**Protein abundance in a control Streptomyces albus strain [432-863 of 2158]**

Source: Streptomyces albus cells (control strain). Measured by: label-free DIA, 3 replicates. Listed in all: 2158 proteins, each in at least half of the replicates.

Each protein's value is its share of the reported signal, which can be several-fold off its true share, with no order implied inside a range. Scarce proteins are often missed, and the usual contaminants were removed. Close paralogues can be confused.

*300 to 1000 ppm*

| symbol | protein id | protein |
| --- | --- | --- |
| acpP | D6AZ45 | Acyl carrier protein |
| adk | D6B568 | Adenylate kinase |
| ahpD | D6B2F8 | Alkyl hydroperoxide reductase AhpD |
| alaS | D6B972 | Alanine--tRNA ligase |
| apeB | D6BAT2 | Probable M18 family aminopeptidase 2 |
| aroA | D6B5Q9 | 3-phosphoshikimate 1-carboxyvinyltransferase |
| asd | D6B161 | Aspartate-semialdehyde dehydrogenase |
| atpC | D6B6V6 | ATP synthase epsilon chain |
| C0Q92_30340 | D6B4Q1 | Glycosyltransferase |
| clpX | D6B0D5 | ATP-dependent Clp protease ATP-binding subunit ClpX |
| cysS | D6AYC6 | Cysteine--tRNA ligase |
| dapA | D6BA16 | 4-hydroxy-tetrahydrodipicolinate synthase |
| dapD | D6AVP3 | 2,3,4,5-tetrahydropyridine-2,6-dicarboxylate N-succinyltransferase |
| der | D6BBG2 |  |
| dxs | D6AWE8 | 1-deoxy-D-xylulose-5-phosphate synthase |
| frr | D6B937 | Ribosome-recycling factor |
| ftsY | D6B909 | Signal recognition particle receptor FtsY |
| gcvT | D6B7X1 | Aminomethyltransferase |
| glgB | D6B7T2 | 1,4-alpha-glucan branching enzyme GlgB |
| glmM | D6B556 | Phosphoglucosamine mutase |
| grpE | D6B9T3 | Protein GrpE |
| gyrB | D6BBQ6 | DNA gyrase subunit B |
| hemE | D6AWF9 | Uroporphyrinogen decarboxylase |
| hutU | D6AXF9 | Urocanate hydratase |
| lepA | D6B086 | Elongation factor 4 |
| lysS | D6B6I5 | Lysine--tRNA ligase |
| murA | D6B3P3 | UDP-N-acetylglucosamine 1-carboxyvinyltransferase |
| murC | D6AWH7 | UDP-N-acetylmuramate--L-alanine ligase |
| murF | D6AWU3 | UDP-N-acetylmuramoyl-tripeptide--D-alanyl-D-alanine ligase |
| nadK | D6BBI6 | NAD kinase |
| nusA | D6B9Z0 | Transcription termination/antitermination protein NusA |
| obg | D6B0B6 |  |
| pdxS | D6B993 | Pyridoxal 5'-phosphate synthase subunit PdxS |
| prfB | D6B3M1 | Peptide chain release factor 2 |
| priA | D6AWQ5 | Phosphoribosyl isomerase A |
| proC | D6B7C7 | Pyrroline-5-carboxylate reductase |
| prs | D6B2P6 | Ribose-phosphate pyrophosphokinase |
| psd | D6AYT2 | Phosphatidylserine decarboxylase proenzyme |
| purM | D6AW39 | Phosphoribosylformylglycinamidine cyclo-ligase |
| purS | D6AW34 | Phosphoribosylformylglycinamidine synthase subunit PurS |
| rplI | D6BBU3 | 50S ribosomal protein L9 |
| rplJ | D6B5A5 | 50S ribosomal protein L10 |
| rplK | D6B5A8 | 50S ribosomal protein L11 |
| rpmB | D6B8Z2 | 50S ribosomal protein L28 |
| sigA | D6BB14 | RNA polymerase sigma factor SigA |
| SSHG_00020 | D6B3S9 | Aminotransferase |
| SSHG_00022 | D6B3T1 | Polyketide synthase |
| SSHG_00027 | D6B3T6 | Polyketide synthase |
| SSHG_00083 | D6B4Q2 | Aminotransferase |
| SSHG_00087 | D6B4Q6 |  |
| SSHG_00094 | D6B4R3 | Polyketide synthase |
| SSHG_00097 | D6B4R6 | Polyketide synthase |
| SSHG_00100 | D6B4R9 | Polyketide synthase |
| SSHG_00233 | D6B5W3 | Uncharacterized protein |
| SSHG_00286 | D6B616 | Succinate dehydrogenase flavoprotein subunit |
| SSHG_00321 | D6B651 | Alkyl hydroperoxide reductase AhpD |
| SSHG_00353 | D6B6Z7 | Ligase |
| SSHG_00354 | D6B6Z8 | Glutamine amidotransferase |
| SSHG_00361 | D6B705 | Glutathione-dependent reductase |
| SSHG_00365 | D6B709 | Phosphoglucomutase |
| SSHG_00478 | D6B836 | Glutamate--cysteine ligase |
| SSHG_00500 | D6B858 | Phosphoenolpyruvate-protein phosphotransferase |
| SSHG_00502 | D6B860 | Acetyl-CoA synthetase |
| SSHG_00577 | D6B8D5 | PASTA domain-containing protein |
| SSHG_00581 | D6B8D9 | Coenzyme A biosynthesis bifunctional protein CoaBC |
| SSHG_00584 | D6B8E2 | Uncharacterized protein |
| SSHG_00613 | D6B981 | Uncharacterized protein |
| SSHG_00619 | D6B987 | Secreted protein |
| SSHG_00663 | D6B9D1 | Acetyltransferase |
| SSHG_00709 | D6B9H7 | Uncharacterized protein |
| SSHG_00726 | D6BA97 | Short chain dehydrogenase |
| SSHG_00727 | D6BA98 | Phenylacetaldehyde dehydrogenase |
| SSHG_00748 | D6BAB9 |  |
| SSHG_00758 | D6BAC9 | Peptidyl-prolyl cis-trans isomerase |
| SSHG_00766 | D6BAD7 | Proteasome component |
| SSHG_00770 | D6BAE1 | tRNA (adenine(58)-N(1))-methyltransferase TrmI |
| SSHG_00773 | D6BAE4 | Two-component system response regulator |
| SSHG_00896 | D6BBH4 | Alanine dehydrogenase |
| SSHG_00900 | D6BBH8 | Glycosyl hydrolase |
| SSHG_00985 | D6AVN1 | Ectoine hydroxylase |
| SSHG_01026 | D6AVS2 | Nucleotide-binding protein SSHG_01026 |
| SSHG_01031 | D6AVS7 | Mycothiol-dependent maleylpyruvate isomerase |
| SSHG_01043 | D6AVT9 | Dioxygenase |
| SSHG_01046 | D6AVU2 | SAM-dependent methyltransferase |
| SSHG_01048 | D6AVU4 | DNA-binding protein |
| SSHG_01068 | D6AVW4 | Branched chain amino acid transport permease |
| SSHG_01084 | D6AVY0 | Glutamate synthase |
| SSHG_01198 | D6AWZ4 | Transcriptional regulator |
| SSHG_01208 | D6AX04 | Ubiquinol-cytochrome c reductase iron-sulfur 'Rieske' subunit |
| SSHG_01273 | D6AXY2 | Methylmalonyl-CoA mutase subunit mutB |
| SSHG_01342 | D6AY51 | AMP-dependent synthetase and ligase |
| SSHG_01409 | D6AZ24 | Tellurium resistance protein |
| SSHG_01411 | D6AZ26 | Thiol-specific antioxidant protein |
| SSHG_01424 | D6AZ39 | Beta-lactamase |
| SSHG_01462 | D6AZ77 | Ferredoxin reductase |
| SSHG_01467 | D6AZ82 | ABC transporter ATP-binding protein |
| SSHG_01490 | D6AZA5 | Uncharacterized protein |
| SSHG_01495 | D6B022 | Methyltransferase domain-containing protein |
| SSHG_01502 | D6B029 | Biotin carboxylase |
| SSHG_01537 | D6B064 | 6-phospho-beta-glucosidase |
| SSHG_01548 | D6B075 | Hit-family protein |
| SSHG_01558 | D6B085 | Acyl-CoA synthetase |
| SSHG_01605 | D6B0D2 | Folylpolyglutamate synthase |
| SSHG_01618 | D6B0E5 | Ribose-5-phosphate isomerase B |
| SSHG_01662 | D6B193 | Uncharacterized protein |
| SSHG_01664 | D6B195 | Oxidoreducatse |
| SSHG_01684 | D6B1B5 | Uncharacterized protein |
| SSHG_01709 | D6B1E0 | Beta-N-acetylglucosaminidase |
| SSHG_01714 | D6B1E5 | Agmatinase |
| SSHG_01716 | D6B1E7 | Phosphatase |
| SSHG_01726 | D6B1F7 | Acyl-CoA dehydrogenase |
| SSHG_01749 | D6B1I0 | Monooxigenase |
| SSHG_01757 | D6B298 | AraC-family transcriptional regulator |
| SSHG_01767 | D6B2A8 | Beta-glucosidase |
| SSHG_01804 | D6B2E5 | Fumarate hydratase class I |
| SSHG_01809 | D6B2F0 | Magnesium or manganese-dependent protein phosphatase |
| SSHG_01812 | D6B2F3 | Integral membrane protein |
| SSHG_01843 | D6B2I4 | MinD protein |
| SSHG_01884 | D6B305 | Regulatory protein |
| SSHG_01898 | D6B319 | Uncharacterized protein |
| SSHG_01908 | D6B329 | Enoyl-CoA hydratase |
| SSHG_01911 | D6B332 | Propionyl-CoA carboxylase, beta subunit |
| SSHG_01920 | D6B341 | Dihydrolipoamide dehydrogenase |
| SSHG_01926 | D6B347 | Deoxyribose-phosphate aldolase |
| SSHG_01927 | D6B348 | Aldehyde dehydrogenase |
| SSHG_01937 | D6B358 | Two-component system response regulator |
| SSHG_01950 | D6B371 | RNA polymerase factor sigma-70 |
| SSHG_01970 | D6B391 | Peptidase |
| SSHG_01973 | D6B394 | Transferase |
| SSHG_01975 | D6B396 | Glycosyltransferase |
| SSHG_01976 | D6B397 | Uncharacterized protein |
| SSHG_01987 | D6B3A8 | Lipid A-myristate beta-hydroxylase |
| SSHG_02031 | D6B411 | Ornithine aminotransferase |
| SSHG_02126 | D6B4A6 | Glycerol-3-phosphate dehydrogenase |
| SSHG_02285 | D6B680 | Fumarylacetoacetase |
| SSHG_02295 | D6B690 | NADH-quinone oxidoreductase subunit F |
| SSHG_02340 | D6B6D5 | WXG100 family type VII secretion target |
| SSHG_02381 | D6B6H6 | Dehydrogenase |
| SSHG_02396 | D6B6J1 | Delta-aminolevulinic acid dehydratase |
| SSHG_02487 | D6B7J1 | Nonribosomal peptide synthetase |
| SSHG_02488 | D6B7J2 | Nonribosomal peptide synthetase |
| SSHG_02494 | D6B7J8 | Surfactin synthetase subunit 2 |
| SSHG_02505 | D6B7K9 | 2-amino-4-hydroxy-6-hydroxymethyldihydropteridine diphosphokinase |
| SSHG_02520 | D6B7M4 | Aldehyde dehydrogenase |
| SSHG_02593 | D6B8K8 | Hydrolase |
| SSHG_02599 | D6B8L4 | Uncharacterized protein |
| SSHG_02615 | D6B8N0 | LacI-family regulatory protein |
| SSHG_02690 | D6B9K5 | Phosphate transport system permease protein |
| SSHG_02691 | D6B9K6 | Phosphate transport system permease protein PstA |
| SSHG_02749 | D6B9R4 | Aminotransferase |
| SSHG_02839 | D6BAQ7 | Oxidoreductase |
| SSHG_02851 | D6BAR9 | HD domain-containing protein |
| SSHG_02877 | D6BAU5 | Branched-chain alpha-keto acid dehydrogenase E1-alpha subunit |
| SSHG_02881 | D6BAU9 | Bacterial proteasome activator |
| SSHG_02907 | D6BAX5 | PknB-group protein kinase |
| SSHG_02910 | D6BAX8 | Para-aminobenzoate synthase component II |
| SSHG_02915 | D6BAY3 | Peptidyl-prolyl cis-trans isomerase |
| SSHG_02992 | D6BBW5 | Beta-lactamase |
| SSHG_03029 | D6BC02 | Uncharacterized protein |
| SSHG_03036 | D6BC09 | Topoisomerase II |
| SSHG_03045 | D6BC18 | Acyl-CoA synthetase |
| SSHG_03120 | D6AW55 | Tellurium resistance protein |
| SSHG_03185 | D6AWC0 | Epoxide hydrolase |
| SSHG_03283 | D6AXC6 | Lactoylglutathione lyase |
| SSHG_03362 | D6AYB7 | Two-component system response regulator |
| SSHG_03378 | D6AYD3 | ABC transporter ATP-binding protein |
| SSHG_03399 | D6AYF4 | Major facilitator superfamily transporter MFS_1 |
| SSHG_03451 | D6AZB0 | Predicted protein |
| SSHG_03458 | D6AZB7 | Anti-sigma factor antagonist |
| SSHG_03600 | D6B0G5 | Uncharacterized protein |
| SSHG_03613 | D6B0H8 | Factor C protein |
| SSHG_03630 | D6B0J5 | Cytochrome P450-family protein |
| SSHG_03658 | D6B0M3 | Iron repressor |
| SSHG_03697 | D6B0R2 | Aceytltransferase |
| SSHG_03707 | D6B0S2 | Uncharacterized protein |
| SSHG_03731 | D6B1J9 | Predicted protein |
| SSHG_03741 | D6B1K9 | Uncharacterized protein |
| SSHG_03803 | D6B1S1 | Penicillin acylase |
| SSHG_03805 | D6B1S3 | UTP--glucose-1-phosphate uridylyltransferase |
| SSHG_03857 | D6B2N1 | Galactokinase |
| SSHG_03935 | D6B2V9 | Oxidoreductase |
| SSHG_03936 | D6B2W0 | Cyclopropane-fatty-acyl-phospholipid synthase |
| SSHG_03946 | D6B2X0 | Acetyl-CoA acetyltransferase |
| SSHG_03969 | D6B2Z3 | Two-component system response regulator |
| SSHG_03980 | D6B3D6 | UDP-glucose 6-dehydrogenase |
| SSHG_03981 | D6B3D7 | Fatty acid acyl-CoA dehydrogenase |
| SSHG_03991 | D6B3E7 | von Willebrand factor |
| SSHG_04022 | D6B3H8 | Cation diffusion facilitator family transporter |
| SSHG_04034 | D6B3J0 | Two-component system response regulator |
| SSHG_04040 | D6B3J6 | Uncharacterized protein |
| SSHG_04180 | D6B4J8 | N-acetyl-glucosamine catabolism protein |
| SSHG_04224 | D6B4P2 | GTP-binding elongation factor |
| SSHG_04251 | D6B5H5 | N-succinyldiaminopimelate aminotransferase |
| SSHG_04259 | D6B5I3 | Uncharacterized protein |
| SSHG_04287 | D6B5L1 | ATP-dependent RNA helicase |
| SSHG_04288 | D6B5L2 | Uncharacterized protein |
| SSHG_04327 | D6B5Q1 | UPF0182 protein SSHG_04327 |
| SSHG_04366 | D6B6K6 | Uncharacterized protein |
| SSHG_04384 | D6B6M4 | Permease |
| SSHG_04390 | D6B6N0 | Uncharacterized protein |
| SSHG_04392 | D6B6N2 | Uncharacterized protein |
| SSHG_04443 | D6B6T3 | Homoserine dehydrogenase |
| SSHG_04489 | D6B6X9 | Thiolase FadA |
| SSHG_04536 | D6B7T7 | Glycogen phosphorylase |
| SSHG_04551 | D6B7V2 | Uncharacterized protein |
| SSHG_04609 | D6B810 | Acetolactate synthase |
| SSHG_04648 | D6B8W3 | Carboxyl transferase |
| SSHG_04656 | D6B8X1 | Uncharacterized protein |
| SSHG_04728 | D6B943 | Uncharacterized protein |
| SSHG_04734 | D6B949 | Aldehyde dehydrogenase |
| SSHG_04738 | D6B953 | Adenosine deaminase |
| SSHG_04742 | D6B957 | Polyamine ABC transporter ATP-binding protein |
| SSHG_04780 | D6BA01 | ABC transporter ATP-binding protein |
| SSHG_04806 | D6BA27 | Regulatory protein |
| SSHG_04808 | D6BA29 | Two-component system response regulator |
| SSHG_04816 | D6BA37 | Starvation-induced DNA protecting protein |
| SSHG_04841 | D6BA62 | Glutamate transporter permease |
| SSHG_04868 | D6BA89 | Vitamin B12-dependent ribonucleotide reductase |
| SSHG_04871 | D6BB01 | Uncharacterized protein |
| SSHG_04899 | D6BB29 | DNA topoisomerase (ATP-hydrolyzing) |
| SSHG_04918 | D6BB48 | Inositol-1-monophosphatase |
| SSHG_04919 | D6BB49 | Two-component system response regulator |
| SSHG_04935 | D6BB65 | Potassium transporter |
| SSHG_04972 | D6BBA2 | Aminopeptidase |
| SSHG_04974 | D6BBA4 | Uncharacterized protein |
| SSHG_05054 | D6BC91 | Alkaline phosphatase |
| SSHG_05079 | D6BCB6 | Cytochrome c oxidase subunit 1 |
| SSHG_05100 | D6BCD7 | Monooxygenase |
| SSHG_05115 | D6BCF2 | Cytochrome P450 monooxygenase |
| SSHG_05147 | D6AWE2 | Transmembrane protein |
| SSHG_05151 | D6AWE6 | ABC transporter permease |
| SSHG_05158 | D6AWF3 | Fatty acid oxidation complex alpha-subunit |
| SSHG_05268 | D6AXH6 | Xanthine dehydrogenase |
| SSHG_05280 | D6AXI8 | Acetyl-coenzyme A synthetase |
| SSHG_05281 | D6AXI9 | Acyl-CoA synthetase |
| SSHG_05302 | D6AXL0 | Glycosyl hydrolase family 32 |
| SSHG_05318 | D6AXM6 | Drug resistance transporter EmrB/QacA subfamily |
| SSHG_05320 | D6AXM8 | Dehydrogenase E1 component |
| SSHG_05327 | D6AXN5 | Phenazine biosynthesis protein PhzE |
| SSHG_05335 | D6AXP3 | C-glycosyltransferase SaqGT5 |
| SSHG_05346 | D6AXQ4 | Predicted protein |
| SSHG_05436 | D6AYQ5 | Dihydropyrimidinase |
| SSHG_05438 | D6AYQ7 | Uncharacterized protein |
| SSHG_05442 | D6AYR1 | Inositol monophosphatase |
| SSHG_05483 | D6AYV2 | Aminopeptidase |
| SSHG_05731 | D6B121 | Uncharacterized protein |
| SSHG_05738 | D6B128 | Acyl-CoA thioesterase |
| SSHG_05826 | D6B228 | Oxidoreductase |
| SSHG_05831 | D6B233 | Electron transfer flavoprotein, beta subunit |
| topA | D6AX78 | DNA topoisomerase 1 |
| trpE | D6AWP9 | Anthranilate synthase component 1 |
| upp | D6AW02 | Uracil phosphoribosyltransferase |

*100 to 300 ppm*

| gene | accession | protein name |
| --- | --- | --- |
| add | D6B364 | Adenosine deaminase |
| alc | D6B163 | Probable allantoicase |
| C0Q91_03375 | D6AYU8 | Polyketide cyclase |
| C0Q91_30645 | D6B3Y5 | 2-polyprenyl-6-methoxyphenol hydroxylase |
| carB | D6B8E6 | Carbamoyl-phosphate synthase large chain |
| cmk | D6BBG4 | Cytidylate kinase |
| cobT | D6AX28 | Nicotinate-nucleotide--dimethylbenzimidazole phosphoribosyltransferase |
| dapB | D6BA11 | 4-hydroxy-tetrahydrodipicolinate reductase |
| dnaJ | D6B079 | Chaperone protein DnaJ |
| egtC | D6B609 | Gamma-glutamyl-hercynylcysteine sulfoxide hydrolase |
| glmU | D6B2P7 | Bifunctional protein GlmU |
| hisF | D6AWQ3 | Imidazole glycerol phosphate synthase subunit HisF |
| infC | D6B9I6 | Translation initiation factor IF-3 |
| mca | D6B308 | Mycothiol S-conjugate amidase |
| mshD | D6B8P4 | Mycothiol acetyltransferase |
| murE | D6AWU4 | UDP-N-acetylmuramoyl-L-alanyl-D-glutamate--2,6-diaminopimelate ligase |
| ndk | D6B0D0 | Nucleoside diphosphate kinase |
| nuoB | D6B694 | NADH-quinone oxidoreductase subunit B |
| nuoD | D6B7H3 | NADH-quinone oxidoreductase subunit D |
| purH | D6B443 | Bifunctional purine biosynthesis protein PurH |
| purQ | D6AW35 | Phosphoribosylformylglycinamidine synthase subunit PurQ |
| purU | D6B0N5 | Formyltetrahydrofolate deformylase |
| pyrG | D6BBH7 | CTP synthase |
| pyrH | D6B936 | Uridylate kinase |
| rbfA | D6B9Z4 | Ribosome-binding factor A |
| rpmC | D6B581 | 50S ribosomal protein L29 |
| rpsT | D6B087 | 30S ribosomal protein S20 |
| rsfS | D6B0A2 | Ribosomal silencing factor RsfS |
| SSHG_00011 | D6B3S0 | Transcriptional regulator |
| SSHG_00016 | D6B3S5 | Major facilitator superfamily transporter MFS_1 |
| SSHG_00028 | D6B3T7 | Rieske 2Fe-2S domain-containing protein |
| SSHG_00061 | D6B3X0 | Uncharacterized protein |
| SSHG_00099 | D6B4R8 | Polyketide synthase |
| SSHG_00302 | D6B632 | Regulatory protein |
| SSHG_00455 | D6B799 | 3-oxoacyl-ACP reductase |
| SSHG_00534 | D6B892 | AsnC-family transcriptional regulator |
| SSHG_00567 | D6B8C5 | Transcriptional regulator |
| SSHG_00570 | D6B8C8 | Oxidoreductase |
| SSHG_00616 | D6B984 | Adenine phosphoribosyltransferase |
| SSHG_00646 | D6B9B4 | Predicted protein |
| SSHG_00674 | D6B9E2 | Uncharacterized protein |
| SSHG_00738 | D6BAA9 | Siderophore-interacting protein |
| SSHG_00750 | D6BAC1 | Helicase |
| SSHG_00776 | D6BAE7 | Methionine synthase |
| SSHG_00782 | D6BAF3 | Uncharacterized protein |
| SSHG_00791 | D6BAG2 | Uncharacterized protein |
| SSHG_00885 | D6BBG3 | Bifunctional cytidylate kinase/GTP-binding protein |
| SSHG_00898 | D6BBH6 | ADP-ribose pyrophosphatase |
| SSHG_00939 | D6BBL7 | 3-oxacyl-(ACP) reductase |
| SSHG_00947 | D6BBM5 | Sodium:solute symporter |
| SSHG_00956 | D6BBN4 | Oxidoreductase |
| SSHG_00961 | D6BBN9 | Uncharacterized protein |
| SSHG_00986 | D6AVN2 | NADH:flavin oxidoreductase |
| SSHG_01072 | D6AVW8 | Two-component system response regulator |
| SSHG_01075 | D6AVX1 | Nucleotidase |
| SSHG_01156 | D6AWV2 | Methyltransferase |
| SSHG_01180 | D6AWX6 | Esterase/lipase |
| SSHG_01183 | D6AWX9 | Glucose kinase GlkA |
| SSHG_01227 | D6AX23 | Phage shock protein A |
| SSHG_01259 | D6AXW8 | Hydrolase |
| SSHG_01260 | D6AXW9 | Dihydroxyacetone kinase |
| SSHG_01272 | D6AXY1 | Methylmalonyl-CoA small subunit |
| SSHG_01323 | D6AY32 | Predicted protein |
| SSHG_01324 | D6AY33 | Uncharacterized protein |
| SSHG_01329 | D6AY38 | TetR-family transcriptional regulator |
| SSHG_01357 | D6AY66 | NGG1-interacting factor 3 |
| SSHG_01405 | D6AZ20 | ATP/GTP-binding protein |
| SSHG_01417 | D6AZ32 | Two component system sensor kinase |
| SSHG_01466 | D6AZ81 | ABC transporter |
| SSHG_01499 | D6B026 | Uncharacterized protein |
| SSHG_01533 | D6B060 | Phosphate starvation-induced protein |
| SSHG_01651 | D6B182 | 6-phospho-beta-glucosidase |
| SSHG_01735 | D6B1G6 | Predicted protein |
| SSHG_01736 | D6B1G7 | Predicted protein |
| SSHG_01818 | D6B2F9 | Alkyl hydroperoxide reductase |
| SSHG_01841 | D6B2I2 | Secretory protein |
| SSHG_01844 | D6B2I5 | Uncharacterized protein |
| SSHG_01855 | D6B2J6 | Uncharacterized protein |
| SSHG_01860 | D6AYE6 | Transposase |
| SSHG_01875 | D6B2L6 | Thioredoxin domain-containing protein |
| SSHG_01899 | D6B320 | Uncharacterized protein |
| SSHG_01955 | D6B376 | Thymidine phosphorylase |
| SSHG_01999 | D6B3C0 | Succinate dehydrogenase hydrophobic membrane anchor protein |
| SSHG_02100 | D6B480 | Two-component system response regulator |
| SSHG_02232 | D6B5B5 | Uncharacterized protein |
| SSHG_02239 | D6B5C2 | UPF0234 protein SSHG_02239 |
| SSHG_02288 | D6B683 | NADH dehydrogenase subunit M |
| SSHG_02303 | D6B698 | Acetyltransferase |
| SSHG_02356 | D6B6F1 | Proton transporter |
| SSHG_02376 | D6B6H1 | Unk1 protein |
| SSHG_02379 | D6B6H4 | Oxidoreductase |
| SSHG_02380 | D6B6H5 | Uncharacterized protein |
| SSHG_02455 | D6B7F9 | Uncharacterized protein |
| SSHG_02461 | D6B7G5 | Nicotinate-nucleotide pyrophosphorylase |
| SSHG_02482 | D6B7I6 | ABC transporter ATP-binding protein |
| SSHG_02681 | D6B9J6 | Glutamate dehydrogenase |
| SSHG_02694 | D6B9K9 | Pit accessory protein |
| SSHG_02704 | D6B9L9 | DinB family protein |
| SSHG_02870 | D6BAT8 | Hydrolase |
| SSHG_02880 | D6BAU8 | PknB-group protein kinase |
| SSHG_02904 | D6BAX2 | Magnesium or manganese-dependent protein phosphatase |
| SSHG_02944 | D6BBR7 |  |
| SSHG_02949 | D6BBS2 | Thioredoxin/thioredoxin reductase hybrid protein |
| SSHG_03024 | D6BBZ7 | Prephenate dehydratase |
| SSHG_03106 | D6AW41 | Valine dehydrogenase |
| SSHG_03229 | D6AX72 | Anti-sigma factor |
| SSHG_03233 | D6AX76 | rRNA or tRNA methyltransferase |
| SSHG_03281 | D6AXC4 | 2-hydroxyacid-family dehydrogenase |
| SSHG_03541 | D6AZK0 | Uncharacterized protein |
| SSHG_03580 | D6AZN9 | Cytochrome P450 |
| SSHG_03581 | D6AZP0 | Acyl-CoA oxidase |
| SSHG_03633 | D6B0J8 | Uncharacterized protein |
| SSHG_03643 | D6B0K8 | Secreted protein |
| SSHG_03663 | D6B0M8 | ABC transport system ATP-binding protein |
| SSHG_03744 | D6B1L2 | Predicted protein |
| SSHG_03799 | D6B1R7 | Purine nucleoside phosphorylase |
| SSHG_03818 | D6B1T6 | Hydrolase |
| SSHG_03855 | D6B2M9 | Galactose-1-phosphate uridylyltransferase |
| SSHG_03856 | D6B2N0 | UDP-glucose 4-epimerase |
| SSHG_03859 | D6B2N3 | MarR-family regulator |
| SSHG_03974 | D6B2Z8 | Dipeptidase |
| SSHG_04033 | D6B3I9 | Initiation factor eIF-2B alpha subunit |
| SSHG_04039 | D6B3J5 | Two-component system response regulator |
| SSHG_04050 | D6B3K6 | UDP-glucose 4-epimerase |
| SSHG_04145 | D6B4G3 | Cysteine synthase |
| SSHG_04197 | D6B4L5 | DUF3830 domain-containing protein |
| SSHG_04200 | D6B4L8 | Decarboxylase |
| SSHG_04220 | D6B4N8 | Magnesium or manganese-dependent protein phosphatase |
| SSHG_04227 | D6B4P5 | Peptide transport system integral membrane protein |
| SSHG_04230 | D6B4P8 | Peptide transport system secreted peptide-binding protein |
| SSHG_04236 | D6B5G0 | Peptidase |
| SSHG_04256 | D6B5I0 | Cytokinin riboside 5'-monophosphate phosphoribohydrolase |
| SSHG_04314 | D6B5N8 | ABC transporter ATP-binding protein |
| SSHG_04319 | D6B5P3 | Uncharacterized protein |
| SSHG_04322 | D6B5P6 | NAD-dependent epimerase/dehydratase |
| SSHG_04344 | D6B5R8 | Cytochrome P450 hydroxylase |
| SSHG_04383 | D6B6M3 | Arginine/ornithine transport ATP-binding protein |
| SSHG_04402 | D6B6P2 | Two-component system response regulator |
| SSHG_04473 | D6B6W3 | Cobalamin adenosyltransferase |
| SSHG_04533 | D6B7T4 | Trehalose synthase |
| SSHG_04576 | D6B7X7 | ABC transporter permease |
| SSHG_04579 | D6B7Y0 | Oligopeptide/dipeptide ABC transporter |
| SSHG_04665 | D6B8Y0 | Regulator |
| SSHG_04669 | D6B8Y4 | Histone-like DNA binding protein |
| SSHG_04697 | D6B912 | Ammonium transporter |
| SSHG_04708 | D6B923 | Signal peptidase I |
| SSHG_04750 | D6B9X1 | ATP/GTP binding protein |
| SSHG_04759 | D6B9Y0 | Uncharacterized protein |
| SSHG_04760 | D6B9Y1 | Extracellular solute-binding protein family 5 |
| SSHG_04777 | D6B9Z8 | Riboflavin biosynthesis protein |
| SSHG_04779 | D6BA00 | ABC transporter ATP-binding protein |
| SSHG_04842 | D6BA63 | Glutamate transporter permease |
| SSHG_04939 | D6BB69 | Uncharacterized protein |
| SSHG_04961 | D6BB91 | Uncharacterized protein |
| SSHG_04975 | D6BBA5 | S-adenosyl methyltransferase |
| SSHG_05060 | D6BC97 | O-acetylhomoserine/O-acetylserine sulfhydrylase |
| SSHG_05165 | D6AWG0 | Flavoprotein oxidoreductase |
| SSHG_05208 | D6AWK3 | Sulfate adenylyltransferase subunit 1 |
| SSHG_05220 | D6AWL5 | Acyl-CoA dehydrogenase |
| SSHG_05265 | D6AXH3 | Regulatory protein |
| SSHG_05266 | D6AXH4 | Oxidoreductase subunit |
| SSHG_05292 | D6AXK0 | Uricase |
| SSHG_05307 | D6AXL5 | 2,6-beta-D-fructan 6-levanbiohydrolase |
| SSHG_05326 | D6AXN4 | Salicylate hydroxylase |
| SSHG_05466 | D6AYT5 | Citrate lyase subunit beta |
| SSHG_05482 | D6AYV1 | Uncharacterized protein |
| SSHG_05490 | D6AYV9 | Uncharacterized protein |
| SSHG_05507 | D6AYX6 | Uncharacterized protein |
| SSHG_05508 | D6AYX7 | ATP/GTP-binding protein |
| SSHG_05529 | D6AZR0 | ROK-family transcriptional regulator |
| SSHG_05532 | D6AZR3 | Secreted solute binding protein |
| SSHG_05588 | D6AZW9 | Enoyl-CoA hydratase |
| SSHG_05626 | D6B007 | Fatty acid oxidative multifunctional enzyme |
| SSHG_05735 | D6B125 | Dynein regulation protein LC7 |
| SSHG_05838 | D6B240 | Dipeptidase |
| SSHG_05839 | D6B241 | Hydrogenase |
| tmk | D6AX79 | Thymidylate kinase |
| trpB | D6AVZ4 | Tryptophan synthase beta chain |
| xseA | D6B2D6 | Exodeoxyribonuclease 7 large subunit |
| ychF | D6B2D0 | Ribosome-binding ATPase YchF |